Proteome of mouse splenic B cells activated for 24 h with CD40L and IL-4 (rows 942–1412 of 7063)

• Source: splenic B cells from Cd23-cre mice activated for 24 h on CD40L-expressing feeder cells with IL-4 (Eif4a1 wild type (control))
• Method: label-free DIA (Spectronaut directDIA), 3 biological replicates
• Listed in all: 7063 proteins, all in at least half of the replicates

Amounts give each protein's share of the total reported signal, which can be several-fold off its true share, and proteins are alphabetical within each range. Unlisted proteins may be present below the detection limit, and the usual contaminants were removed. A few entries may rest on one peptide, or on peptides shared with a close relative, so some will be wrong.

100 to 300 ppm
Gene	Accession	Protein name
Acads	Q07417	Short-chain specific acyl-CoA dehydrogenase, mitochondrial
Ahctf1	Q8CJF7	Protein ELYS
Aifm1	Q9Z0X1	Apoptosis-inducing factor 1, mitochondrial
Anxa11	P97384	Annexin A11
Anxa5	P48036	Annexin A5
Arhgap17	Q3UIA2	Rho GTPase-activating protein 17
Arpp19	P56212	cAMP-regulated phosphoprotein 19
Atp5me	Q06185	ATP synthase F(0) complex subunit e, mitochondrial
Bag6	Q9Z1R2	Large proline-rich protein BAG6
Bcas2	Q9D287	Pre-mRNA-splicing factor SPF27
Brix1	Q9DCA5	Ribosome biogenesis protein BRX1 homolog
Ccar1	Q8CH18	Cell division cycle and apoptosis regulator protein 1
Cdc73	Q8JZM7	Parafibromin
Chd3	B1AR17	Chromodomain helicase DNA-binding protein 3
Ckap5	A2AGT5	Cytoskeleton-associated protein 5
Copg2	Q9QXK3	Coatomer subunit gamma-2
Cpsf1	Q9EPU4	Cleavage and polyadenylation specificity factor subunit 1
Csnk2a1	Q60737	Casein kinase II subunit alpha
Cstf2	Q8BIQ5	Cleavage stimulation factor subunit 2
Cyb5r3	Q9DCN2	NADH-cytochrome b5 reductase 3
Cybc1	Q3TYS2	Cytochrome b-245 chaperone 1
Cyfip1	Q7TMB8	Cytoplasmic FMR1-interacting protein 1
Cyfip2	Q5SQX6	Cytoplasmic FMR1-interacting protein 2
Dctn2	Q99KJ8	Dynactin subunit 2
Ddx19a	Q61655	ATP-dependent RNA helicase DDX19A
Ddx47	Q9CWX9	Probable ATP-dependent RNA helicase DDX47
Ddx56	Q9D0R4	Probable ATP-dependent RNA helicase DDX56
Dnajc13	G3X922	DnaJ heat shock protein family (Hsp40) member C13
Dnajc7	Q9QYI3	DnaJ homolog subfamily C member 7
Dnttip2	Q8R2M2	Deoxynucleotidyltransferase terminal-interacting protein 2
Ebna1bp2	Q9D903	Probable rRNA-processing protein EBP2
Ecpas	Q6PDI5	Proteasome adapter and scaffold protein ECM29
Edf1	Q9JMG1	Endothelial differentiation-related factor 1
Ehd3	Q9QXY6	EH domain-containing protein 3
Eif3k	Q9DBZ5	Eukaryotic translation initiation factor 3 subunit K
Eif4e	P63073	Eukaryotic translation initiation factor 4E
Elp1	Q7TT37	Elongator complex protein 1
Erh	P84089	Enhancer of rudimentary homolog
Erp44	Q9D1Q6	Endoplasmic reticulum resident protein 44
Exosc10	P56960	Exosome complex component 10
Far1	Q922J9	Fatty acyl-CoA reductase 1
Ftl1	P29391	Ferritin light chain 1
Fxr1	Q61584	RNA-binding protein FXR1
Gfpt1	P47856	Glutamine--fructose-6-phosphate aminotransferase [isomerizing] 1
Gpd1l	Q3ULJ0	Glycerol-3-phosphate dehydrogenase 1-like protein
Grpel1	Q99LP6	GrpE protein homolog 1, mitochondrial
Gtf2i	Q9ESZ8	General transcription factor II-I
H2-Eb1	P04230	H-2 class II histocompatibility antigen, E-B beta chain
Hmgb3	O54879	High mobility group protein B3
Hsd17b10	O08756	3-hydroxyacyl-CoA dehydrogenase type-2
Hsd17b12	O70503	Very-long-chain 3-oxoacyl-CoA reductase
Idh2	P54071	Isocitrate dehydrogenase [NADP], mitochondrial
Ik	Q9Z1M8	Protein Red
Kynu	Q9CXF0	Kynureninase
Letm1	Q9Z2I0	Mitochondrial proton/calcium exchanger protein
Mki67	E9PVX6	Proliferation marker protein Ki-67
Msh2	P43247	DNA mismatch repair protein Msh2
Msh6	P54276	DNA mismatch repair protein Msh6
Myo1c	Q9WTI7	Unconventional myosin-Ic
Nckap1l	Q8K1X4	Nck-associated protein 1-like
Ndufa9	Q9DC69	NADH dehydrogenase [ubiquinone] 1 alpha subcomplex subunit 9, mitochondrial
Nol11	Q8BJW5	Nucleolar protein 11
Nop14	Q8R3N1	Nucleolar protein 14
Nop16	Q9CPT5	Nucleolar protein 16
Nup107	Q8BH74	Nuclear pore complex protein Nup107
Nup62	Q63850	Nuclear pore glycoprotein p62
Nxf1	Q99JX7	Nuclear RNA export factor 1
Otub1	Q7TQI3	Ubiquitin thioesterase OTUB1
Pgm2	Q7TSV4	Phosphopentomutase
Phip	Q8VDD9	PH-interacting protein
Plaa	P27612	Phospholipase A-2-activating protein
Pnn	O35691	Pinin
Polr2e	Q80UW8	DNA-directed RNA polymerases I, II, and III subunit RPABC1
Ppan	Q91YU8	Suppressor of SWI4 1 homolog
Prpf3	Q922U1	U4/U6 small nuclear ribonucleoprotein Prp3
Prpf40a	Q9R1C7	Pre-mRNA-processing factor 40 homolog A
Psmd4	O35226	26S proteasome non-ATPase regulatory subunit 4
Psmd7	P26516	26S proteasome non-ATPase regulatory subunit 7
Pspc1	Q8R326	Paraspeckle component 1
Purb	O35295	Transcriptional regulator protein Pur-beta
Rab35	Q6PHN9	Ras-related protein Rab-35
Rab8b	P61028	Ras-related protein Rab-8B
Rftn1	Q6A0D4	Raftlin
Rhog	P84096	Rho-related GTP-binding protein RhoG
Sec16a	E9QAT4	Protein transport protein Sec16A
Sec23b	Q9D662	Protein transport protein Sec23B
Septin2	P42208	Septin-2
Sfxn1	Q99JR1	Sideroflexin-1
Snx3	O70492	Sorting nexin-3
Srp68	Q8BMA6	Signal recognition particle subunit SRP68
Srrm1	Q52KI8	Serine/arginine repetitive matrix protein 1
Stoml2	Q99JB2	Stomatin-like protein 2, mitochondrial
Sumo2	P61957	Small ubiquitin-related modifier 2
Sun2	Q8BJS4	SUN domain-containing protein 2
Syngr2	O55101	Synaptogyrin-2
Timm44	O35857	Mitochondrial import inner membrane translocase subunit TIM44
Trappc12	Q8K2L8	Trafficking protein particle complex subunit 12
Uba6	Q8C7R4	Ubiquitin-like modifier-activating enzyme 6
Uqcrfs1	Q9CR68	Cytochrome b-c1 complex subunit Rieske, mitochondrial
Usp9x	P70398	Ubiquitin carboxyl-terminal hydrolase 9X
Utp15	Q8C7V3	U3 small nucleolar RNA-associated protein 15 homolog
Vasp	P70460	Vasodilator-stimulated phosphoprotein
Vps4b	P46467	Vacuolar protein sorting-associated protein 4B
Vrk1	Q80X41	Serine/threonine-protein kinase VRK1
Xrcc5	P27641	X-ray repair cross-complementing protein 5

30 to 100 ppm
Gene name	Protein id	Description
Aatf	Q9JKX4	Protein AATF
Abracl	Q4KML4	Costars family protein ABRACL
Acaa1a	Q921H8	3-ketoacyl-CoA thiolase A, peroxisomal
Acaa2	Q8BWT1	3-ketoacyl-CoA thiolase, mitochondrial
Acadvl	P50544	Very long-chain specific acyl-CoA dehydrogenase, mitochondrial
Acat2	Q8CAY6	Acetyl-CoA acetyltransferase, cytosolic
Adprh	P54923	ADP-ribosylhydrolase ARH1
Ahcyl2	Q68FL4	Putative adenosylhomocysteinase 3
Aimp2	Q8R010	Aminoacyl tRNA synthase complex-interacting multifunctional protein 2
Akap8	Q9DBR0	A-kinase anchor protein 8
Akr1a1	Q9JII6	Aldo-keto reductase family 1 member A1
Ankfy1	Q810B6	Rabankyrin-5
Anxa7	Q07076	Annexin A7
Ap1g1	P22892	AP-1 complex subunit gamma-1
Ap2a1	P17426	AP-2 complex subunit alpha-1
Ap2a2	P17427	AP-2 complex subunit alpha-2
Ap2m1	P84091	AP-2 complex subunit mu
Apobec3	Q99J72	DNA dC->dU-editing enzyme APOBEC-3
Arap1	Q4LDD4	Arf-GAP with Rho-GAP domain, ANK repeat and PH domain-containing protein 1
Arhgap1	Q5FWK3	Rho GTPase-activating protein 1
Arhgef2	Q60875	Rho guanine nucleotide exchange factor 2
Arl8a	Q8VEH3	ADP-ribosylation factor-like protein 8A
Atm	Q62388	Serine-protein kinase ATM
Atp5f1d	Q9D3D9	ATP synthase F(1) complex subunit delta, mitochondrial
Atrx	Q61687	Transcriptional regulator ATRX
Atxn10	P28658	Ataxin-10
Bax	Q07813	Apoptosis regulator BAX
Baz1a	O88379	Bromodomain adjacent to zinc finger domain protein 1A
Bin2	D3Z6Q9	Bridging integrator 2
Birc6	O88738	Dual E2 ubiquitin-conjugating enzyme/E3 ubiquitin-protein ligase BIRC6
Blmh	Q8R016	Bleomycin hydrolase
Blvrb	Q923D2	Flavin reductase (NADPH)
Brd4	Q9ESU6	Bromodomain-containing protein 4
Btk	P35991	Tyrosine-protein kinase BTK
Calu	O35887	Calumenin
Camk2d	Q6PHZ2	Calcium/calmodulin-dependent protein kinase type II subunit delta
Capn1	O35350	Calpain-1 catalytic subunit
Cat	P24270	Catalase
Ccdc86	Q9JJ89	Coiled-coil domain-containing protein 86
Ccnk	O88874	Cyclin-K
Cd2ap	Q9JLQ0	CD2-associated protein
Cd79a	P11911	B-cell antigen receptor complex-associated protein alpha chain
Cd79b	P15530	B-cell antigen receptor complex-associated protein beta chain
Cd82	P40237	CD82 antigen
Cdk11b	P24788	Cyclin-dependent kinase 11B
Cebpz	P53569	CCAAT/enhancer-binding protein zeta
Cherp	Q8CGZ0	Calcium homeostasis endoplasmic reticulum protein
Chmp4b	Q9D8B3	Charged multivesicular body protein 4b
Chordc1	Q9D1P4	Cysteine and histidine-rich domain-containing protein 1
Cnn2	Q08093	Calponin-2
Cnn3	Q9DAW9	Calponin-3
Cnp	P16330	2',3'-cyclic-nucleotide 3'-phosphodiesterase
Cops2	P61202	COP9 signalosome complex subunit 2
Cops4	O88544	COP9 signalosome complex subunit 4
Coro1b	Q9WUM3	Coronin-1B
Cox5b	P19536	Cytochrome c oxidase subunit 5B, mitochondrial
Cox6b1	P56391	Cytochrome c oxidase subunit 6B1
Cpne1	Q8C166	Copine-1
Cpox	P36552	Oxygen-dependent coproporphyrinogen-III oxidase, mitochondrial
Cpsf2	O35218	Cleavage and polyadenylation specificity factor subunit 2
Cpsf3	Q9QXK7	Cleavage and polyadenylation specificity factor subunit 3
Crnkl1	P63154	Crooked neck-like protein 1
Cstf3	Q99LI7	Cleavage stimulation factor subunit 3
Ctnnbl1	Q9CWL8	Beta-catenin-like protein 1
Ctps1	P70698	CTP synthase 1
Ctsz	Q9WUU7	Cathepsin Z
Cul1	Q9WTX6	Cullin-1
Cul3	Q9JLV5	Cullin-3
Cyb5b	Q9CQX2	Cytochrome b5 type B
Dazap1	Q9JII5	DAZ-associated protein 1
Dctn1	O08788	Dynactin subunit 1
Ddt	O35215	D-dopachrome decarboxylase
Ddx24	Q9ESV0	ATP-dependent RNA helicase DDX24
Ddx54	Q8K4L0	ATP-dependent RNA helicase DDX54
Dgkz	Q80UP3	Diacylglycerol kinase zeta
Dhx30	Q99PU8	ATP-dependent RNA helicase DHX30
Dhx37	Q6NZL1	DEAH (Asp-Glu-Ala-His) box polypeptide 37
Dhx38	Q80X98	DEAH (Asp-Glu-Ala-His) box polypeptide 38
Diaph1	O08808	Protein diaphanous homolog 1
Dnajb11	Q99KV1	DnaJ homolog subfamily B member 11
Dnajc2	P54103	DnaJ homolog subfamily C member 2
Dnpep	Q9Z2W0	Aspartyl aminopeptidase
Dock11	A2AF47	Dedicator of cytokinesis protein 11
Dpm1	O70152	Dolichol-phosphate mannosyltransferase subunit 1
Drg2	Q9QXB9	Developmentally-regulated GTP-binding protein 2
Dut	Q9CQ43	Deoxyuridine 5'-triphosphate nucleotidohydrolase
Eef1e1	Q9D1M4	Eukaryotic translation elongation factor 1 epsilon-1
Eefsec	Q9JHW4	Selenocysteine-specific elongation factor
Efhd2	Q9D8Y0	EF-hand domain-containing protein D2
Eif1a	Q60872	Eukaryotic translation initiation factor 1A
Elob	P62869	Elongin-B
Emd	O08579	Emerin
Emg1	O35130	Ribosomal RNA small subunit methyltransferase NEP1
Eno3	P21550	Beta-enolase
Eps15l1	Q60902	Epidermal growth factor receptor substrate 15-like 1
Fam107b	Q3TGF2	Protein FAM107B
FAM120A	Q6A0A9	Constitutive coactivator of PPAR-gamma-like protein 1
Fkbp1a	P26883	Peptidyl-prolyl cis-trans isomerase FKBP1A
Flnb	Q80X90	Filamin-B
G3bp2	P97379	Ras GTPase-activating protein-binding protein 2
Galk1	Q9R0N0	Galactokinase
Gapvd1	Q6PAR5	GTPase-activating protein and VPS9 domain-containing protein 1
Gatad2a	Q8CHY6	Transcriptional repressor p66 alpha
Gatd3	Q9D172	Glutamine amidotransferase-like class 1 domain-containing protein 3, mitochondrial
Gclm	O09172	Glutamate--cysteine ligase regulatory subunit
Gemin5	Q8BX17	Gem-associated protein 5
Get3	O54984	ATPase GET3
Gfm1	Q8K0D5	Elongation factor G, mitochondrial
Glyr1	Q922P9	Cytokine-like nuclear factor N-PAC
Gnb1	P62874	Guanine nucleotide-binding protein G(I)/G(S)/G(T) subunit beta-1
Gnl2	Q99LH1	Nucleolar GTP-binding protein 2
Gphn	Q8BUV3	Gephyrin
Gps1	Q99LD4	COP9 signalosome complex subunit 1
Grhpr	Q91Z53	Glyoxylate reductase/hydroxypyruvate reductase
Grk2	Q99MK8	Beta-adrenergic receptor kinase 1
Gtpbp1	O08582	GTP-binding protein 1
Hdgfl2	Q3UMU9	Hepatoma-derived growth factor-related protein 2
Heatr3	Q8BQM4	HEAT repeat-containing protein 3
Hectd1	Q69ZR2	E3 ubiquitin-protein ligase HECTD1
Hells	Q60848	Lymphocyte-specific helicase
Hk2	O08528	Hexokinase-2
Hm13	Q9D8V0	Signal peptide peptidase
Hmgn2	P09602	Non-histone chromosomal protein HMG-17
Hmox2	O70252	Heme oxygenase 2
Hspa14	Q99M31	Heat shock 70 kDa protein 14
Hspbp1	Q99P31	Hsp70-binding protein 1
Idh3b	Q91VA7	Isocitrate dehydrogenase
Idh3g	P70404	Isocitrate dehydrogenase [NAD] subunit gamma 1, mitochondrial
Igkc	P01837	Immunoglobulin kappa constant
Ikzf1	Q03267	DNA-binding protein Ikaros
Ikzf3	O08900	Zinc finger protein Aiolos
Ints1	Q6P4S8	Integrator complex subunit 1
Irf5	P56477	Interferon regulatory factor 5
Itgal	P24063	Integrin alpha-L
Jpt1	P97825	Jupiter microtubule associated homolog 1
Krt19	P19001	Keratin, type I cytoskeletal 19
Lad1	P57016	Ladinin-1
Larp7	Q05CL8	La-related protein 7
Las1l	A2BE28	Ribosomal biogenesis protein LAS1L
Lasp1	Q61792	LIM and SH3 domain protein 1
Lman2	Q9DBH5	Vesicular integral-membrane protein VIP36
Lnpk	Q7TQ95	Endoplasmic reticulum junction formation protein lunapark
Lrrfip1	Q3UZ39	Leucine-rich repeat flightless-interacting protein 1
Lsm2	O35900	U6 snRNA-associated Sm-like protein LSm2
Lsm4	Q9QXA5	U6 snRNA-associated Sm-like protein LSm4
Lsm6	P62313	U6 snRNA-associated Sm-like protein LSm6
Lsm8	Q6ZWM4	U6 snRNA-associated Sm-like protein LSm8
Luc7l	Q9CYI4	Putative RNA-binding protein Luc7-like 1
Luc7l2	Q7TNC4	Putative RNA-binding protein Luc7-like 2
Luc7l3	Q5SUF2	Luc7-like protein 3
Ly6d	P35459	Lymphocyte antigen 6D
Ly9	Q01965	T-lymphocyte surface antigen Ly-9
Lyar	Q08288	Cell growth-regulating nucleolar protein
M6pr	P24668	Cation-dependent mannose-6-phosphate receptor
Mad2l1	Q9Z1B5	Mitotic spindle assembly checkpoint protein MAD2A
Mbnl1	Q9JKP5	Muscleblind-like protein 1
Mcmbp	Q8R3C0	Mini-chromosome maintenance complex-binding protein
Me2	Q99KE1	NAD-dependent malic enzyme, mitochondrial
Mecp2	Q9Z2D6	Methyl-CpG-binding protein 2
Metap2	O08663	Methionine aminopeptidase 2
Mical1	Q8VDP3	[F-actin]-monooxygenase MICAL1
Mob1b	Q8BPB0	MOB kinase activator 1B
Mon2	Q80TL7	Protein MON2 homolog
Mri1	Q9CQT1	Methylthioribose-1-phosphate isomerase
Mrpl12	Q9DB15	Large ribosomal subunit protein bL12m
Mtch2	Q791V5	Mitochondrial carrier homolog 2
Mthfd2	P18155	Bifunctional methylenetetrahydrofolate dehydrogenase/cyclohydrolase, mitochondrial
Mvd	Q99JF5	Diphosphomevalonate decarboxylase
Myg1	Q9JK81	MYG1 exonuclease
Myo1e	E9Q634	Unconventional myosin-Ie
Mzb1	Q9D8I1	Marginal zone B- and B1-cell-specific protein
Naa25	Q8BWZ3	N-alpha-acetyltransferase 25, NatB auxiliary subunit
Naa50	Q6PGB6	N-alpha-acetyltransferase 50
Nans	Q99J77	N-acetylneuraminate-9-phosphate synthase
Napa	Q9DB05	Alpha-soluble NSF attachment protein
Ncbp1	Q3UYV9	Nuclear cap-binding protein subunit 1
Ncf1	Q09014	Neutrophil cytosol factor 1
Ncf2	O70145	Neutrophil cytosol factor 2
Ncf4	P97369	Neutrophil cytosol factor 4
Ndufa10	Q99LC3	NADH dehydrogenase [ubiquinone] 1 alpha subcomplex subunit 10, mitochondrial
Ndufs3	Q9DCT2	NADH dehydrogenase [ubiquinone] iron-sulfur protein 3, mitochondrial
Ndufv1	Q91YT0	NADH dehydrogenase [ubiquinone] flavoprotein 1, mitochondrial
Nherf1	P70441	Na(+)/H(+) exchange regulatory cofactor NHE-RF1
Niban1	Q3UW53	Protein Niban 1
Nob1	Q8BW10	RNA-binding protein NOB1
Noc2l	Q9WV70	Nucleolar complex protein 2 homolog
Nomo1	Q6GQT9	BOS complex subunit NOMO1
Nt5c	Q9JM14	5'(3')-deoxyribonucleotidase, cytosolic type
Nucks1	Q80XU3	Nuclear ubiquitous casein and cyclin-dependent kinase substrate 1
Nudt5	Q9JKX6	ADP-sugar pyrophosphatase
Nup160	Q9Z0W3	Nuclear pore complex protein Nup160
Nvl	Q9DBY8	Nuclear valosin-containing protein-like
Ostf1	Q62422	Osteoclast-stimulating factor 1
Pafah1b1	P63005	Platelet-activating factor acetylhydrolase IB subunit beta
Pakap	O54931	PALM2-AKAP2 fusion protein
Papola	Q61183	Poly(A) polymerase alpha
Pax5	Q02650	Paired box protein Pax-5
Pbdc1	Q9D0B6	Protein PBDC1
Pck2	Q8BH04	Phosphoenolpyruvate carboxykinase [GTP], mitochondrial
Pcnp	Q6P8I4	PEST proteolytic signal-containing nuclear protein
Pdap1	Q3UHX2	28 kDa heat- and acid-stable phosphoprotein
Pdcd10	Q8VE70	Programmed cell death protein 10
Pdcd5	P56812	Programmed cell death protein 5
Pelp1	Q9DBD5	Proline-, glutamic acid- and leucine-rich protein 1
Pfdn2	O70591	Prefoldin subunit 2
Pfkl	P12382	ATP-dependent 6-phosphofructokinase, liver type
Pfkp	Q9WUA3	ATP-dependent 6-phosphofructokinase, platelet type
Pgm1	Q9D0F9	Phosphoglucomutase-1
Phf5a	P83870	PHD finger-like domain-containing protein 5A
Pik3ap1	Q9EQ32	Phosphoinositide 3-kinase adapter protein 1
Pitpna	P53810	Phosphatidylinositol transfer protein alpha isoform
Plrg1	Q922V4	Pleiotropic regulator 1
Plscr1	Q9JJ00	Phospholipid scramblase 1
Pmpca	Q9DC61	Mitochondrial-processing peptidase subunit alpha
Pmpcb	Q9CXT8	Mitochondrial-processing peptidase subunit beta
Pnkp	Q9JLV6	Bifunctional polynucleotide phosphatase/kinase
Poglut2	Q9JHP7	Protein O-glucosyltransferase 2
Polr1a	O35134	DNA-directed RNA polymerase I subunit RPA1
Polr2c	P97760	DNA-directed RNA polymerase II subunit RPB3
Polr2h	Q923G2	DNA-directed RNA polymerases I, II, and III subunit RPABC3
Pop1	Q8K205	Processing of 1, ribonuclease P/MRP family, (S. cerevisiae)
Por	P37040	NADPH--cytochrome P450 reductase
Ppat	Q8CIH9	Amidophosphoribosyltransferase
Ppp1r10	Q80W00	Serine/threonine-protein phosphatase 1 regulatory subunit 10
Ppp1r12a	Q9DBR7	Protein phosphatase 1 regulatory subunit 12A
Ppp1r18	Q8BQ30	Phostensin
Ppp2r2a	Q6P1F6	Serine/threonine-protein phosphatase 2A 55 kDa regulatory subunit B alpha isoform
Ppp3ca	P63328	Protein phosphatase 3 catalytic subunit alpha
Ppp5c	Q60676	Serine/threonine-protein phosphatase 5
Ppp6r1	Q7TSI3	Serine/threonine-protein phosphatase 6 regulatory subunit 1
Ppp6r3	Q922D4	Serine/threonine-protein phosphatase 6 regulatory subunit 3
Pqbp1	Q91VJ5	Polyglutamine-binding protein 1
Prkar1a	Q9DBC7	cAMP-dependent protein kinase type I-alpha regulatory subunit
Prpsap2	Q8R574	Phosphoribosyl pyrophosphate synthase-associated protein 2
Prrc2a	Q7TSC1	Protein PRRC2A
Psip1	Q99JF8	PC4 and SFRS1-interacting protein
Psmb7	P70195	Proteasome subunit beta type-7
Ptpa	P58389	Serine/threonine-protein phosphatase 2A activator
Ptpn1	P35821	Tyrosine-protein phosphatase non-receptor type 1
Pus7	Q91VU7	Pseudouridylate synthase 7 homolog
Pwp1	Q99LL5	Periodic tryptophan protein 1 homolog
Pwp2	Q8BU03	Periodic tryptophan protein 2 homolog
Pxk	Q8BX57	PX domain-containing protein kinase-like protein
Pygb	Q8CI94	Glycogen phosphorylase, brain form
Qdpr	Q8BVI4	Dihydropteridine reductase
Rab1a	P62821	Ras-related protein Rab-1A
Rab1b	Q9D1G1	Ras-related protein Rab-1B
Rab2a	P53994	Ras-related protein Rab-2A
Rab43	Q8CG50	Ras-related protein Rab-43
Rab5c	P35278	Ras-related protein Rab-5C
Rabep2	Q91WG2	Rab GTPase-binding effector protein 2
Rad21	Q61550	Double-strand-break repair protein rad21 homolog
Rad23a	P54726	UV excision repair protein RAD23 homolog A
Rad50	P70388	DNA repair protein RAD50
Ranbp3	Q9CT10	Ran-binding protein 3
Rasa1	E9PYG6	RAS p21 protein activator 1
Rbbp7	Q60973	Histone-binding protein RBBP7
Rbm10	Q99KG3	RNA-binding protein 10
Rbm12	Q8R4X3	RNA-binding protein 12
Rbm17	Q8JZX4	Splicing factor 45
Rbm19	Q8R3C6	Probable RNA-binding protein 19
Rbm27	Q5SFM8	RNA-binding protein 27
Rbm28	Q8CGC6	RNA-binding protein 28
Rcl1	Q9JJT0	RNA 3'-terminal phosphate cyclase-like protein
Rcsd1	Q3UZA1	CapZ-interacting protein
Rexo4	Q6PAQ4	RNA exonuclease 4
Rfc2	Q9WUK4	Replication factor C subunit 2
Rfc4	Q99J62	Replication factor C subunit 4
Rnf213	E9Q555	E3 ubiquitin-protein ligase RNF213
Rnmt	Q9D0L8	mRNA cap guanine-N(7) methyltransferase
Rnps1	Q99M28	RNA-binding protein with serine-rich domain 1
Rpl37a	P61514	Large ribosomal subunit protein eL43
Rpl39	P62892	Large ribosomal subunit protein eL39
Rpl7l1	Q9D8M4	Large ribosomal subunit protein uL30-like 1
Rprd1b	Q9CSU0	Regulation of nuclear pre-mRNA domain-containing protein 1B
Rrp1	P56183	Ribosomal RNA processing protein 1 homolog A
Rtn4	Q99P72	Reticulon-4
RTRAF	Q9CQE8	RNA transcription, translation and transport factor protein
Sacm1l	Q9EP69	Phosphatidylinositol-3-phosphatase SAC1
Samm50	Q8BGH2	Sorting and assembly machinery component 50 homolog
Sap18	O55128	Histone deacetylase complex subunit SAP18
Sash3	Q8K352	SAM and SH3 domain-containing protein 3
Sbds	P70122	Ribosome maturation protein SBDS
Sbno1	Q689Z5	Protein strawberry notch homolog 1
Sdad1	Q80UZ2	Protein SDA1 homolog
Sdhb	Q9CQA3	Succinate dehydrogenase [ubiquinone] iron-sulfur subunit, mitochondrial
Sec11a	Q9R0P6	Signal peptidase complex catalytic subunit SEC11A
Sec13	Q9D1M0	Protein SEC13 homolog
Sec23ip	Q6NZC7	SEC23-interacting protein
Sec61a2	Q9JLR1	Protein transport protein Sec61 subunit alpha isoform 2
Sec61b	Q9CQS8	Protein transport protein Sec61 subunit beta
Sepsecs	Q6P6M7	O-phosphoseryl-tRNA(Sec) selenium transferase
Sgpl1	Q8R0X7	Sphingosine-1-phosphate lyase 1
Sin3a	Q60520	Paired amphipathic helix protein Sin3a
Sipa1	P46062	Signal-induced proliferation-associated protein 1
Skp1	Q9WTX5	S-phase kinase-associated protein 1
Slamf1	Q9QUM4	Signaling lymphocytic activation molecule
Sltm	Q8CH25	SAFB-like transcription modulator
Smarcc2	Q6PDG5	SWI/SNF complex subunit SMARCC2
Smarcd2	Q99JR8	SWI/SNF-related matrix-associated actin-dependent regulator of chromatin subfamily D member 2
Smarce1	O54941	SWI/SNF-related matrix-associated actin-dependent regulator of chromatin subfamily E member 1
Smc2	Q8CG48	Structural maintenance of chromosomes protein 2
Smndc1	Q8BGT7	Survival of motor neuron-related-splicing factor 30
Snrpb2	Q9CQI7	U2 small nuclear ribonucleoprotein B''
Snrpf	P62307	Small nuclear ribonucleoprotein F
Snx9	Q91VH2	Sorting nexin-9
Sod2	P09671	Superoxide dismutase [Mn], mitochondrial
Spcs2	Q9CYN2	Signal peptidase complex subunit 2
Srp54	P14576	Signal recognition particle subunit SRP54
Srp72	F8VQC1	Signal recognition particle subunit SRP72
Srsf10	Q9R0U0	Serine/arginine-rich splicing factor 10
Ssr1	Q9CY50	Translocon-associated protein subunit alpha
Stat5a	P42230	Signal transducer and activator of transcription 5A
Stat6	P52633	Signal transducer and transcription activator 6
Sting1	Q3TBT3	Stimulator of interferon genes protein
Stk10	O55098	Serine/threonine-protein kinase 10
Stk24	Q99KH8	Serine/threonine-protein kinase 24
Stk3	Q9JI10	Serine/threonine-protein kinase 3
Stk4	Q9JI11	Serine/threonine-protein kinase 4
Stmn1	P54227	Stathmin
Stt3a	P46978	Dolichyl-diphosphooligosaccharide--protein glycosyltransferase subunit STT3A
Stxbp2	Q64324	Syntaxin-binding protein 2
Suclg1	Q9WUM5	Succinate--CoA ligase [ADP/GDP-forming] subunit alpha, mitochondrial
Surf6	P70279	Surfeit locus protein 6
Tbc1d15	Q9CXF4	TBC1 domain family member 15
Tbca	P48428	Tubulin-specific chaperone A
Tbcb	Q9D1E6	Tubulin-folding cofactor B
Tecr	Q9CY27	Very-long-chain enoyl-CoA reductase
Thoc2	B1AZI6	THO complex subunit 2
Timm50	Q9D880	Mitochondrial import inner membrane translocase subunit TIM50
Tma7	Q8K003	Translation machinery-associated protein 7
Tmed10	Q9D1D4	Transmembrane emp24 domain-containing protein 10
Tmod3	Q9JHJ0	Tropomodulin-3
Tmsb4x	P20065	Thymosin beta-4
Tomm40	Q9QYA2	Mitochondrial import receptor subunit TOM40 homolog
Tomm70	Q9CZW5	Mitochondrial import receptor subunit TOM70
Trip12	G5E870	E3 ubiquitin-protein ligase TRIP12
Twf2	Q9Z0P5	Twinfilin-2
Txlna	Q6PAM1	Alpha-taxilin
Ube2m	P61082	NEDD8-conjugating enzyme Ubc12
Ublcp1	Q8BGR9	Ubiquitin-like domain-containing CTD phosphatase 1
Ubqln1	Q8R317	Ubiquilin-1
Ubr5	Q80TP3	E3 ubiquitin-protein ligase UBR5
Ubxn1	Q922Y1	UBX domain-containing protein 1
Uchl3	Q9JKB1	Ubiquitin carboxyl-terminal hydrolase isozyme L3
Uchl5	Q9WUP7	Ubiquitin carboxyl-terminal hydrolase isozyme L5
Uqcrq	Q9CQ69	Cytochrome b-c1 complex subunit 8
Urb1	Q571H0	Nucleolar pre-ribosomal-associated protein 1
Uso1	Q9Z1Z0	General vesicular transport factor p115
Usp24	B1AY13	Ubiquitin carboxyl-terminal hydrolase 24
Usp39	Q3TIX9	Ubiquitin carboxyl-terminal hydrolase 39
Utp18	Q5SSI6	U3 small nucleolar RNA-associated protein 18 homolog
Utp6	Q8VCY6	U3 small nucleolar RNA-associated protein 6 homolog
Vav1	P27870	Proto-oncogene vav
Vbp1	P61759	Prefoldin subunit 3
Vps26a	P40336	Vacuolar protein sorting-associated protein 26A
Vps52	Q8C754	Vacuolar protein sorting-associated protein 52 homolog
Wdr46	Q9Z0H1	WD repeat-containing protein 46
Wdr75	Q3U821	WD repeat-containing protein 75
Xab2	Q9DCD2	Pre-mRNA-splicing factor SYF1
Xpo4	Q9ESJ0	Exportin-4
Xrcc6	P23475	X-ray repair cross-complementing protein 6
Zc3h15	Q3TIV5	Zinc finger CCCH domain-containing protein 15
Zc3h18	Q0P678	Zinc finger CCCH domain-containing protein 18
Zc3hav1	Q3UPF5	Zinc finger CCCH-type antiviral protein 1
Znf207	Q9JMD0	BUB3-interacting and GLEBS motif-containing protein ZNF207